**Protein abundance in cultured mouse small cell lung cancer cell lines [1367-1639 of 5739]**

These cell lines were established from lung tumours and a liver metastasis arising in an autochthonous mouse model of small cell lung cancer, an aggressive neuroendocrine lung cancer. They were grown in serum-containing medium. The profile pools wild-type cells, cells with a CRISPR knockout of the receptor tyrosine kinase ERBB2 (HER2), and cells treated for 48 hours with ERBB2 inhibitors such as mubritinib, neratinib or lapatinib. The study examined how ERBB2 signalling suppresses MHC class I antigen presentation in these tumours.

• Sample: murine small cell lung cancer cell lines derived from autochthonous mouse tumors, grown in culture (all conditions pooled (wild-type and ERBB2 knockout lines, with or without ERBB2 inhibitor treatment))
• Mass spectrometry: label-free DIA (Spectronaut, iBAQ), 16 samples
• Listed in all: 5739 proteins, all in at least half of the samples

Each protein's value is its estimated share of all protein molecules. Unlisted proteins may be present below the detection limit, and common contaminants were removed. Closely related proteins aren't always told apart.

| rank | gene | protein id | protein name | abundance (ppm) | found in |
| --- | --- | --- | --- | --- | --- |
| 1367 | Pcid2 | Q8BFV2 | PCI domain-containing protein 2 | 66 | 16/16 |
| 1368 | Chmp3 | Q9CQ10 | Charged multivesicular body protein 3 | 66 | 16/16 |
| 1369 | Psmf1 | Q8BHL8 | Proteasome inhibitor PI31 subunit | 66 | 16/16 |
| 1370 | Pycr3 | Q9DCC4 | Pyrroline-5-carboxylate reductase 3 | 66 | 16/16 |
| 1371 | Twf2 | Q9Z0P5 | Twinfilin-2 | 66 | 16/16 |
| 1372 | Igtp | Q9DCE9 | Immunity-related GTPase family M protein 3 | 66 | 16/16 |
| 1373 | Tmem11 | Q8BK08 | Transmembrane protein 11, mitochondrial | 66 | 16/16 |
| 1374 | Abcf1 | Q6P542 | ATP-binding cassette sub-family F member 1 | 66 | 16/16 |
| 1375 | Mrpl18 | Q9CQL5 | Large ribosomal subunit protein uL18m | 66 | 16/16 |
| 1376 | Gstp2 | P46425 | Glutathione S-transferase P 2 | 66 | 16/16 |
| 1377 | Cherp | Q8CGZ0 | Calcium homeostasis endoplasmic reticulum protein | 66 | 16/16 |
| 1378 | Tia1 | P52912 | Cytotoxic granule associated RNA binding protein TIA1 | 66 | 16/16 |
| 1379 | Eif1ad | Q3THJ3 | Probable RNA-binding protein EIF1AD | 66 | 16/16 |
| 1380 | Jup | Q02257 | Junction plakoglobin | 66 | 16/16 |
| 1381 | Exosc1 | Q9DAA6 | Exosome complex component CSL4 | 66 | 16/16 |
| 1382 | Cpsf7 | Q8BTV2 | Cleavage and polyadenylation specificity factor subunit 7 | 66 | 16/16 |
| 1383 | Galk1 | Q9R0N0 | Galactokinase | 65 | 16/16 |
| 1384 | Ap1s1 | P61967 | AP-1 complex subunit sigma-1A | 65 | 16/16 |
| 1385 | Lsm14a | Q8K2F8 | Protein LSM14 homolog A | 65 | 16/16 |
| 1386 | Pak1ip1 | Q9DCE5 | p21-activated protein kinase-interacting protein 1 | 65 | 16/16 |
| 1387 | Dlat | Q8BMF4 | Dihydrolipoyllysine-residue acetyltransferase component of pyruvate dehydrogenase complex, mitochondrial | 65 | 16/16 |
| 1388 | Snap23 | O09044 | Synaptosomal-associated protein 23 | 65 | 16/16 |
| 1389 | Cpne1 | Q8C166 | Copine-1 | 65 | 16/16 |
| 1390 | Prpf4 | Q9DAW6 | U4/U6 small nuclear ribonucleoprotein Prp4 | 65 | 16/16 |
| 1391 | Chchd4 | Q8VEA4 | Mitochondrial intermembrane space import and assembly protein 40 | 64 | 16/16 |
| 1392 | Cops5 | O35864 | COP9 signalosome complex subunit 5 | 64 | 16/16 |
| 1393 | Dnm1l | Q8K1M6 | Dynamin-1-like protein | 64 | 16/16 |
| 1394 | Atp1a2 | Q6PIE5 | Sodium/potassium-transporting ATPase subunit alpha-2 | 64 | 16/16 |
| 1395 | Dcps | Q9DAR7 | m7GpppX diphosphatase | 64 | 16/16 |
| 1396 | Wdr43 | Q6ZQL4 | WD repeat-containing protein 43 | 64 | 16/16 |
| 1397 | Pcyox1 | Q9CQF9 | Prenylcysteine oxidase 1 | 64 | 16/16 |
| 1398 | Fermt1 | P59113 | Fermitin family homolog 1 | 64 | 16/16 |
| 1399 | Ddah2 | Q99LD8 | Putative hydrolase DDAH2 | 64 | 16/16 |
| 1400 | Atp1b1 | P14094 | Sodium/potassium-transporting ATPase subunit beta-1 | 64 | 16/16 |
| 1401 | Apool | Q78IK4 | MICOS complex subunit Mic27 | 64 | 16/16 |
| 1402 | Ndufs1 | Q91VD9 | NADH-ubiquinone oxidoreductase 75 kDa subunit, mitochondrial | 64 | 16/16 |
| 1403 | Ndufb10 | Q9DCS9 | NADH dehydrogenase [ubiquinone] 1 beta subcomplex subunit 10 | 63 | 16/16 |
| 1404 | Gps1 | Q99LD4 | COP9 signalosome complex subunit 1 | 63 | 16/16 |
| 1405 | Vbp1 | P61759 | Prefoldin subunit 3 | 63 | 16/16 |
| 1406 | Cyp51a1 | Q8K0C4 | Lanosterol 14-alpha demethylase | 63 | 16/16 |
| 1407 | Nup35 | Q8R4R6 | Nucleoporin NUP35 | 63 | 16/16 |
| 1408 | Acsl4 | Q9QUJ7 | Long-chain-fatty-acid--CoA ligase 4 | 63 | 16/16 |
| 1409 | Cmc2 | Q8K199 | COX assembly mitochondrial protein 2 homolog | 63 | 16/16 |
| 1410 | Reep5 | Q60870 | Receptor expression-enhancing protein 5 | 63 | 16/16 |
| 1411 | Rida | P52760 | 2-iminobutanoate/2-iminopropanoate deaminase | 63 | 16/16 |
| 1412 | Chd4 | Q6PDQ2 | Chromodomain-helicase-DNA-binding protein 4 | 62 | 16/16 |
| 1413 | Psmg1 | Q9JK23 | Proteasome assembly chaperone 1 | 62 | 16/16 |
| 1414 | Tsc22d2 | E9Q7M2 | TSC22 domain family protein 2 | 62 | 16/16 |
| 1415 | Cops7a | Q9CZ04 | COP9 signalosome complex subunit 7a | 62 | 16/16 |
| 1416 | Ap2a1 | P17426 | AP-2 complex subunit alpha-1 | 62 | 16/16 |
| 1417 | Dipk2a | Q3USZ8 | Divergent protein kinase domain 2A | 62 | 12/16 |
| 1418 | Grhpr | Q91Z53 | Glyoxylate reductase/hydroxypyruvate reductase | 62 | 16/16 |
| 1419 | Mta3 | Q924K8 | Metastasis-associated protein MTA3 | 62 | 16/16 |
| 1420 | Gng5 | Q80SZ7 | Guanine nucleotide-binding protein G(I)/G(S)/G(O) subunit gamma-5 | 62 | 16/16 |
| 1421 | Stub1 | Q9WUD1 | E3 ubiquitin-protein ligase CHIP | 62 | 16/16 |
| 1422 | Rtn3 | Q9ES97 | Reticulon-3 | 62 | 16/16 |
| 1423 | Prpf40a | Q9R1C7 | Pre-mRNA-processing factor 40 homolog A | 62 | 16/16 |
| 1424 | Rbbp9 | O88851 | Serine hydrolase RBBP9 | 61 | 16/16 |
| 1425 | Dis3 | Q9CSH3 | Exosome complex exonuclease RRP44 | 61 | 16/16 |
| 1426 | Ctsa | P16675 | Lysosomal protective protein | 61 | 16/16 |
| 1427 | Polb | Q8K409 | DNA polymerase beta | 61 | 16/16 |
| 1428 | Hpcal1 | P62748 | Hippocalcin-like protein 1 | 61 | 16/16 |
| 1429 | Llph | Q9D945 | Protein LLP homolog | 61 | 16/16 |
| 1430 | Mrps17 | Q9CQE3 | Small ribosomal subunit protein uS17m | 61 | 16/16 |
| 1431 | Abi1 | Q8CBW3 | Abl interactor 1 | 61 | 16/16 |
| 1432 | Ppp1r7 | Q3UM45 | Protein phosphatase 1 regulatory subunit 7 | 61 | 16/16 |
| 1433 | Rab21 | P35282 | Ras-related protein Rab-21 | 61 | 16/16 |
| 1434 | Dctn1 | O08788 | Dynactin subunit 1 | 61 | 16/16 |
| 1435 | Ostc | Q78XF5 | Oligosaccharyltransferase complex subunit OSTC | 61 | 16/16 |
| 1436 | Blmh | Q8R016 | Bleomycin hydrolase | 61 | 16/16 |
| 1437 | Dtymk | P97930 | Thymidylate kinase | 61 | 16/16 |
| 1438 | Cd44 | P15379 | CD44 antigen | 60 | 16/16 |
| 1439 | Safb | D3YXK2 | Scaffold attachment factor B1 | 60 | 16/16 |
| 1440 | Gar1 | Q9CY66 | H/ACA ribonucleoprotein complex subunit 1 | 60 | 16/16 |
| 1441 | Gyg1 | Q9R062 | Glycogenin-1 | 60 | 16/16 |
| 1442 | Ptrh1 | Q8BW00 | Probable peptidyl-tRNA hydrolase | 60 | 16/16 |
| 1443 | Nit2 | Q9JHW2 | Omega-amidase NIT2 | 60 | 16/16 |
| 1444 | Iars2 | Q8BIJ6 | Isoleucine--tRNA ligase, mitochondrial | 60 | 16/16 |
| 1445 | Gabarap | Q9DCD6 | Gamma-aminobutyric acid receptor-associated protein | 60 | 16/16 |
| 1446 | Lmf2 | Q8C3X8 | Lipase maturation factor 2 | 60 | 16/16 |
| 1447 | Rpia | P47968 | Ribose-5-phosphate isomerase | 60 | 16/16 |
| 1448 | Mrps5 | Q99N87 | Small ribosomal subunit protein uS5m | 60 | 16/16 |
| 1449 | Uchl1 | Q9R0P9 | Ubiquitin carboxyl-terminal hydrolase isozyme L1 | 60 | 16/16 |
| 1450 | Junb | P09450 | Transcription factor JunB | 60 | 16/16 |
| 1451 | Idi1 | P58044 | Isopentenyl-diphosphate Delta-isomerase 1 | 60 | 16/16 |
| 1452 | Cisd1 | Q91WS0 | CDGSH iron-sulfur domain-containing protein 1 | 60 | 16/16 |
| 1453 | Ctbp2 | P56546 | C-terminal-binding protein 2 | 60 | 16/16 |
| 1454 | Timm44 | O35857 | Mitochondrial import inner membrane translocase subunit TIM44 | 60 | 16/16 |
| 1455 | Mrps22 | Q9CXW2 | Small ribosomal subunit protein mS22 | 60 | 16/16 |
| 1456 | Cep55 | Q8BT07 | Centrosomal protein of 55 kDa | 60 | 16/16 |
| 1457 | Ik | Q9Z1M8 | Protein Red | 59 | 16/16 |
| 1458 | Vamp3 | P63024 | Vesicle-associated membrane protein 3 | 59 | 16/16 |
| 1459 | Mrpl11 | Q9CQF0 | Large ribosomal subunit protein uL11m | 59 | 16/16 |
| 1460 | Psip1 | Q99JF8 | PC4 and SFRS1-interacting protein | 59 | 16/16 |
| 1461 | Ppp6c | Q9CQR6 | Serine/threonine-protein phosphatase 6 catalytic subunit | 59 | 16/16 |
| 1462 | Stt3a | P46978 | Dolichyl-diphosphooligosaccharide--protein glycosyltransferase subunit STT3A | 59 | 16/16 |
| 1463 | Srp68 | Q8BMA6 | Signal recognition particle subunit SRP68 | 59 | 16/16 |
| 1464 | Oga | Q9EQQ9 | Protein O-GlcNAcase | 59 | 16/16 |
| 1465 | Ahcyl2 | Q68FL4 | Putative adenosylhomocysteinase 3 | 59 | 16/16 |
| 1466 | Gtf2i | Q9ESZ8 | General transcription factor II-I | 59 | 16/16 |
| 1467 | Araf | P04627 | Serine/threonine-protein kinase A-Raf | 59 | 16/16 |
| 1468 | Ogt | Q8CGY8 | UDP-N-acetylglucosamine--peptide N-acetylglucosaminyltransferase 110 kDa subunit | 59 | 16/16 |
| 1469 | Lta4h | P24527 | Leukotriene A-4 hydrolase | 58 | 16/16 |
| 1470 | Il1rn | P25085 | Interleukin-1 receptor antagonist protein | 58 | 16/16 |
| 1471 | Myh14 | Q6URW6 | Myosin-14 | 58 | 16/16 |
| 1472 | Gabarapl2 | P60521 | Gamma-aminobutyric acid receptor-associated protein-like 2 | 58 | 16/16 |
| 1473 | Q9D937 | Q9D937 | Uncharacterized protein C11orf98 homolog | 58 | 16/16 |
| 1474 | Spcs3 | Q6ZWQ7 | Signal peptidase complex subunit 3 | 58 | 16/16 |
| 1475 | Ppat | Q8CIH9 | Amidophosphoribosyltransferase | 58 | 16/16 |
| 1476 | Smarce1 | O54941 | SWI/SNF-related matrix-associated actin-dependent regulator of chromatin subfamily E member 1 | 58 | 16/16 |
| 1477 | Dnajc7 | Q9QYI3 | DnaJ homolog subfamily C member 7 | 58 | 16/16 |
| 1478 | H1-0 | P10922 | Histone H1.0 | 58 | 16/16 |
| 1479 | Flot1 | O08917 | Flotillin-1 | 58 | 16/16 |
| 1480 | Ap2a2 | P17427 | AP-2 complex subunit alpha-2 | 58 | 16/16 |
| 1481 | Sh3gl1 | Q62419 | Endophilin-A2 | 58 | 16/16 |
| 1482 | Mbnl1 | Q9JKP5 | Muscleblind-like protein 1 | 57 | 16/16 |
| 1483 | Sec61b | Q9CQS8 | Protein transport protein Sec61 subunit beta | 57 | 16/16 |
| 1484 | RtcA | Q9D7H3 | RNA 3'-terminal phosphate cyclase | 57 | 16/16 |
| 1485 | Mrpl13 | Q9D1P0 | Large ribosomal subunit protein uL13m | 57 | 16/16 |
| 1486 | Mcam | Q8R2Y2 | Cell surface glycoprotein MUC18 | 57 | 16/16 |
| 1487 | Igbp1 | Q61249 | Immunoglobulin-binding protein 1 | 57 | 16/16 |
| 1488 | Mrps7 | Q80X85 | Small ribosomal subunit protein uS7m | 57 | 16/16 |
| 1489 | Gtpbp4 | Q99ME9 | GTP-binding protein 4 | 57 | 16/16 |
| 1490 | Tomm40 | Q9QYA2 | Mitochondrial import receptor subunit TOM40 homolog | 57 | 16/16 |
| 1491 | Prpf31 | Q8CCF0 | U4/U6 small nuclear ribonucleoprotein Prp31 | 57 | 16/16 |
| 1492 | Prkaa1 | Q5EG47 | 5'-AMP-activated protein kinase catalytic subunit alpha-1 | 57 | 16/16 |
| 1493 | Dnmt1 | P13864 | DNA (cytosine-5)-methyltransferase 1 | 57 | 16/16 |
| 1494 | Apmap | Q9D7N9 | Adipocyte plasma membrane-associated protein | 56 | 16/16 |
| 1495 | Tsr1 | Q5SWD9 | Pre-rRNA-processing protein TSR1 homolog | 56 | 16/16 |
| 1496 | Dpm1 | O70152 | Dolichol-phosphate mannosyltransferase subunit 1 | 56 | 16/16 |
| 1497 | Add1 | Q9QYC0 | Alpha-adducin | 56 | 16/16 |
| 1498 | Enah | Q03173 | Protein enabled homolog | 56 | 16/16 |
| 1499 | Sec61a1 | P61620 | Protein transport protein Sec61 subunit alpha isoform 1 | 56 | 16/16 |
| 1500 | Sh3glb2 | Q8R3V5 | Endophilin-B2 | 56 | 16/16 |
| 1501 | Ppp2r2a | Q6P1F6 | Serine/threonine-protein phosphatase 2A 55 kDa regulatory subunit B alpha isoform | 56 | 16/16 |
| 1502 | Nxf1 | Q99JX7 | Nuclear RNA export factor 1 | 56 | 16/16 |
| 1503 | Baiap2 | Q8BKX1 | BAR/IMD domain-containing adapter protein 2 | 56 | 16/16 |
| 1504 | Ndufa6 | Q9CQZ5 | NADH dehydrogenase [ubiquinone] 1 alpha subcomplex subunit 6 | 56 | 16/16 |
| 1505 | Gm2a | Q60648 | Ganglioside GM2 activator | 56 | 16/16 |
| 1506 | Pus7 | Q91VU7 | Pseudouridylate synthase 7 homolog | 56 | 16/16 |
| 1507 | Tmed5 | Q9CXE7 | Transmembrane emp24 domain-containing protein 5 | 56 | 16/16 |
| 1508 | Wdr82 | Q8BFQ4 | WD repeat-containing protein 82 | 56 | 16/16 |
| 1509 | Rab5c | P35278 | Ras-related protein Rab-5C | 56 | 16/16 |
| 1510 | Polr2b | Q8CFI7 | DNA-directed RNA polymerase II subunit RPB2 | 56 | 16/16 |
| 1511 | Cpne3 | Q8BT60 | Copine-3 | 56 | 16/16 |
| 1512 | Npepl1 | Q6NSR8 | Probable aminopeptidase NPEPL1 | 56 | 16/16 |
| 1513 | Cyb5r1 | Q9DB73 | NADH-cytochrome b5 reductase 1 | 56 | 16/16 |
| 1514 | Sacm1l | Q9EP69 | Phosphatidylinositol-3-phosphatase SAC1 | 55 | 16/16 |
| 1515 | Dnajc2 | P54103 | DnaJ homolog subfamily C member 2 | 55 | 16/16 |
| 1516 | Exosc6 | Q8BTW3 | Exosome complex component MTR3 | 55 | 16/16 |
| 1517 | Fosl1 | P48755 | Fos-related antigen 1 | 55 | 16/16 |
| 1518 | Kpna4 | O35343 | Importin subunit alpha-3 | 55 | 16/16 |
| 1519 | Nipsnap2 | O55126 | Protein NipSnap homolog 2 | 55 | 16/16 |
| 1520 | Nup93 | Q8BJ71 | Nuclear pore complex protein Nup93 | 55 | 16/16 |
| 1521 | Acsl5 | Q8JZR0 | Long-chain-fatty-acid--CoA ligase 5 | 55 | 16/16 |
| 1522 | Nipsnap1 | O55125 | Protein NipSnap homolog 1 | 55 | 16/16 |
| 1523 | Tsfm | Q9CZR8 | Elongation factor Ts, mitochondrial | 55 | 16/16 |
| 1524 | Atad3a | Q925I1 | ATPase family AAA domain-containing protein 3A | 55 | 16/16 |
| 1525 | Pef1 | Q8BFY6 | Peflin | 55 | 16/16 |
| 1526 | Ddx46 | Q569Z5 | Probable ATP-dependent RNA helicase DDX46 | 55 | 16/16 |
| 1527 | Osbp | Q3B7Z2 | Oxysterol-binding protein 1 | 55 | 16/16 |
| 1528 | Hcfc1 | Q61191 | Host cell factor 1 | 55 | 16/16 |
| 1529 | Polr2j | O08740 | DNA-directed RNA polymerase II subunit RPB11 | 55 | 16/16 |
| 1530 | Arhgap17 | Q3UIA2 | Rho GTPase-activating protein 17 | 55 | 16/16 |
| 1531 | Usp9x | P70398 | Ubiquitin carboxyl-terminal hydrolase 9X | 55 | 16/16 |
| 1532 | Gipc1 | Q9Z0G0 | PDZ domain-containing protein GIPC1 | 55 | 16/16 |
| 1533 | Supt16h | Q920B9 | FACT complex subunit SPT16 | 55 | 16/16 |
| 1534 | Nup98 | Q6PFD9 | Nuclear pore complex protein Nup98-Nup96 | 55 | 16/16 |
| 1535 | Sart1 | Q9Z315 | U4/U6.U5 tri-snRNP-associated protein 1 | 55 | 16/16 |
| 1536 | Fam3c | Q91VU0 | Protein FAM3C | 55 | 15/16 |
| 1537 | Mpst | Q99J99 | 3-mercaptopyruvate sulfurtransferase | 55 | 16/16 |
| 1538 | Stau1 | Q9Z108 | Double-stranded RNA-binding protein Staufen homolog 1 | 54 | 16/16 |
| 1539 | Cul1 | Q9WTX6 | Cullin-1 | 54 | 16/16 |
| 1540 | Hk1 | P17710 | Hexokinase-1 | 54 | 16/16 |
| 1541 | Ncam1 | P13595 | Neural cell adhesion molecule 1 | 54 | 16/16 |
| 1542 | Casp8 | O89110 | Caspase-8 | 54 | 16/16 |
| 1543 | Ensa | P60840 | Alpha-endosulfine | 54 | 16/16 |
| 1544 | Gnai3 | Q9DC51 | Guanine nucleotide-binding protein G(i) subunit alpha-3 | 54 | 16/16 |
| 1545 | Apip | Q9WVQ5 | Methylthioribulose-1-phosphate dehydratase | 54 | 16/16 |
| 1546 | Ctsz | Q9WUU7 | Cathepsin Z | 54 | 16/16 |
| 1547 | Snx1 | Q9WV80 | Sorting nexin-1 | 54 | 16/16 |
| 1548 | Pdlim2 | Q8R1G6 | PDZ and LIM domain protein 2 | 54 | 16/16 |
| 1549 | Prpf6 | Q91YR7 | Pre-mRNA-processing factor 6 | 53 | 16/16 |
| 1550 | Cdk6 | Q64261 | Cyclin-dependent kinase 6 | 53 | 16/16 |
| 1551 | Polr2h | Q923G2 | DNA-directed RNA polymerases I, II, and III subunit RPABC3 | 53 | 16/16 |
| 1552 | Vps4b | P46467 | Vacuolar protein sorting-associated protein 4B | 53 | 16/16 |
| 1553 | Acot13 | Q9CQR4 | Acyl-coenzyme A thioesterase 13 | 53 | 16/16 |
| 1554 | Ndufs3 | Q9DCT2 | NADH dehydrogenase [ubiquinone] iron-sulfur protein 3, mitochondrial | 53 | 16/16 |
| 1555 | Cgn | P59242 | Cingulin | 53 | 16/16 |
| 1556 | Rfk | Q8CFV9 | Riboflavin kinase | 53 | 16/16 |
| 1557 | Cth | Q8VCN5 | Cystathionine gamma-lyase | 53 | 16/16 |
| 1558 | Flii | Q9JJ28 | Protein flightless-1 homolog | 53 | 16/16 |
| 1559 | Pno1 | Q9CPS7 | RNA-binding protein PNO1 | 53 | 16/16 |
| 1560 | Pqbp1 | Q91VJ5 | Polyglutamine-binding protein 1 | 53 | 16/16 |
| 1561 | Mtx2 | O88441 | Metaxin-2 | 53 | 16/16 |
| 1562 | Cwf19l1 | Q8CI33 | CWF19-like protein 1 | 53 | 16/16 |
| 1563 | Srp54 | P14576 | Signal recognition particle subunit SRP54 | 52 | 16/16 |
| 1564 | Arl8b | Q9CQW2 | ADP-ribosylation factor-like protein 8B | 52 | 16/16 |
| 1565 | Cdh1 | P09803 | Cadherin-1 | 52 | 15/16 |
| 1566 | Nup155 | Q99P88 | Nuclear pore complex protein Nup155 | 52 | 16/16 |
| 1567 | Ppp1r8 | Q8R3G1 | Nuclear inhibitor of protein phosphatase 1 | 52 | 16/16 |
| 1568 | Emc2 | Q9CRD2 | ER membrane protein complex subunit 2 | 52 | 16/16 |
| 1569 | Grwd1 | Q810D6 | Glutamate-rich WD repeat-containing protein 1 | 52 | 16/16 |
| 1570 | Mta2 | Q9R190 | Metastasis-associated protein MTA2 | 52 | 16/16 |
| 1571 | Tsg101 | Q61187 | Tumor susceptibility gene 101 protein | 52 | 16/16 |
| 1572 | Spag7 | Q7TNE3 | Sperm-associated antigen 7 | 52 | 16/16 |
| 1573 | Pwp1 | Q99LL5 | Periodic tryptophan protein 1 homolog | 52 | 16/16 |
| 1574 | Rnmt | Q9D0L8 | mRNA cap guanine-N(7) methyltransferase | 52 | 16/16 |
| 1575 | Cox7c | P17665 | Cytochrome c oxidase subunit 7C, mitochondrial | 52 | 16/16 |
| 1576 | Pspc1 | Q8R326 | Paraspeckle component 1 | 52 | 16/16 |
| 1577 | Wdr12 | Q9JJA4 | Ribosome biogenesis protein WDR12 | 52 | 16/16 |
| 1578 | Sgpl1 | Q8R0X7 | Sphingosine-1-phosphate lyase 1 | 52 | 16/16 |
| 1579 | Mri1 | Q9CQT1 | Methylthioribose-1-phosphate isomerase | 52 | 16/16 |
| 1580 | Chp1 | P61022 | Calcineurin B homologous protein 1 | 52 | 16/16 |
| 1581 | Mlec | Q6ZQI3 | Malectin | 52 | 16/16 |
| 1582 | Rprd1a | Q8VDS4 | Regulation of nuclear pre-mRNA domain-containing protein 1A | 52 | 16/16 |
| 1583 | Acat1 | Q8QZT1 | Acetyl-CoA acetyltransferase, mitochondrial | 51 | 16/16 |
| 1584 | Rfc4 | Q99J62 | Replication factor C subunit 4 | 51 | 16/16 |
| 1585 | Mrps18b | Q99N84 | Small ribosomal subunit protein mS40 | 51 | 16/16 |
| 1586 | Poldip3 | Q8BG81 | Polymerase delta-interacting protein 3 | 51 | 16/16 |
| 1587 | Yap1 | P46938 | Transcriptional coactivator YAP1 | 51 | 16/16 |
| 1588 | Lig1 | P37913 | DNA ligase 1 | 51 | 16/16 |
| 1589 | Ehd2 | Q8BH64 | EH domain-containing protein 2 | 51 | 16/16 |
| 1590 | Lypla1 | P97823 | Acyl-protein thioesterase 1 | 51 | 16/16 |
| 1591 | Chchd5 | Q9CQP3 | Coiled-coil-helix-coiled-coil-helix domain-containing protein 5 | 51 | 16/16 |
| 1592 | Vrk1 | Q80X41 | Serine/threonine-protein kinase VRK1 | 51 | 16/16 |
| 1593 | Ufm1 | P61961 | Ubiquitin-fold modifier 1 | 51 | 16/16 |
| 1594 | Sms | P97355 | Spermine synthase | 51 | 16/16 |
| 1595 | Rhoc | Q62159 | Rho-related GTP-binding protein RhoC | 51 | 16/16 |
| 1596 | Map1lc3a | Q91VR7 | Microtubule-associated protein 1 light chain 3 alpha | 51 | 16/16 |
| 1597 | Scfd1 | Q8BRF7 | Sec1 family domain-containing protein 1 | 51 | 16/16 |
| 1598 | Bin1 | O08539 | Myc box-dependent-interacting protein 1 | 51 | 16/16 |
| 1599 | Crk | Q64010 | Adapter molecule crk | 51 | 16/16 |
| 1600 | Nmd3 | Q99L48 | 60S ribosomal export protein NMD3 | 51 | 16/16 |
| 1601 | Stk3 | Q9JI10 | Serine/threonine-protein kinase 3 | 51 | 16/16 |
| 1602 | Galnt3 | P70419 | Polypeptide N-acetylgalactosaminyltransferase 3 | 50 | 15/16 |
| 1603 | Gnl3 | Q8CI11 | Guanine nucleotide-binding protein-like 3 | 50 | 16/16 |
| 1604 | Mob4 | Q6PEB6 | MOB-like protein phocein | 50 | 16/16 |
| 1605 | Sfr1 | Q8BP27 | Swi5-dependent recombination DNA repair protein 1 homolog | 50 | 16/16 |
| 1606 | Arf5 | P84084 | ADP-ribosylation factor 5 | 50 | 16/16 |
| 1607 | Prpsap1 | Q9D0M1 | Phosphoribosyl pyrophosphate synthase-associated protein 1 | 50 | 16/16 |
| 1608 | Rfc5 | Q9D0F6 | Replication factor C subunit 5 | 50 | 16/16 |
| 1609 | Parp1 | P11103 | Poly [ADP-ribose] polymerase 1 | 50 | 16/16 |
| 1610 | Ciapin1 | Q8WTY4 | Anamorsin | 50 | 16/16 |
| 1611 | Atp6v1e1 | P50518 | V-type proton ATPase subunit E 1 | 49 | 16/16 |
| 1612 | Cdc42ep1 | Q91W92 | Cdc42 effector protein 1 | 49 | 16/16 |
| 1613 | Klc3 | Q91W40 | Kinesin light chain 3 | 49 | 16/16 |
| 1614 | Abhd11 | Q8K4F5 | sn-1-specific diacylglycerol lipase ABHD11 | 49 | 16/16 |
| 1615 | Phax | Q9JJT9 | Phosphorylated adapter RNA export protein | 49 | 16/16 |
| 1616 | Pacs1 | Q8K212 | Phosphofurin acidic cluster sorting protein 1 | 49 | 16/16 |
| 1617 | M6pr | P24668 | Cation-dependent mannose-6-phosphate receptor | 49 | 16/16 |
| 1618 | Prmt5 | Q8CIG8 | Protein arginine N-methyltransferase 5 | 49 | 16/16 |
| 1619 | Mycbp | Q9EQS3 | c-Myc-binding protein | 49 | 16/16 |
| 1620 | Rpa2 | Q62193 | Replication protein A 32 kDa subunit | 49 | 16/16 |
| 1621 | Rnf2 | Q9CQJ4 | E3 ubiquitin-protein ligase RING2 | 49 | 16/16 |
| 1622 | Rhog | P84096 | Rho-related GTP-binding protein RhoG | 49 | 16/16 |
| 1623 | Larp4 | Q8BWW4 | La-related protein 4 | 49 | 16/16 |
| 1624 | Stk24 | Q99KH8 | Serine/threonine-protein kinase 24 | 49 | 16/16 |
| 1625 | Ndufv2 | Q9D6J6 | NADH dehydrogenase [ubiquinone] flavoprotein 2, mitochondrial | 49 | 16/16 |
| 1626 | Pacsin3 | Q99JB8 | Protein kinase C and casein kinase II substrate protein 3 | 48 | 16/16 |
| 1627 | Carm1 | Q9WVG6 | Histone-arginine methyltransferase CARM1 | 48 | 16/16 |
| 1628 | Nhlrc2 | Q8BZW8 | NHL repeat-containing protein 2 | 48 | 16/16 |
| 1629 | Cdk2 | P97377 | Cyclin-dependent kinase 2 | 48 | 16/16 |
| 1630 | Exosc7 | Q9D0M0 | Exosome complex exonuclease RRP42 | 48 | 16/16 |
| 1631 | Vps25 | Q9CQ80 | Vacuolar protein-sorting-associated protein 25 | 48 | 16/16 |
| 1632 | Rbm17 | Q8JZX4 | Splicing factor 45 | 48 | 16/16 |
| 1633 | Pam16 | Q9CQV1 | Mitochondrial import inner membrane translocase subunit TIM16 | 48 | 16/16 |
| 1634 | Rraga | Q80X95 | Ras-related GTP-binding protein A | 48 | 16/16 |
| 1635 | Larp1 | Q6ZQ58 | La-related protein 1 | 48 | 16/16 |
| 1636 | Gnpda1 | O88958 | Glucosamine-6-phosphate deaminase 1 | 48 | 16/16 |
| 1637 | Naa20 | P61600 | N-alpha-acetyltransferase 20 | 48 | 16/16 |
| 1638 | Akap8 | Q9DBR0 | A-kinase anchor protein 8 | 48 | 16/16 |
| 1639 | Naxe | Q8K4Z3 | NAD(P)H-hydrate epimerase | 48 | 16/16 |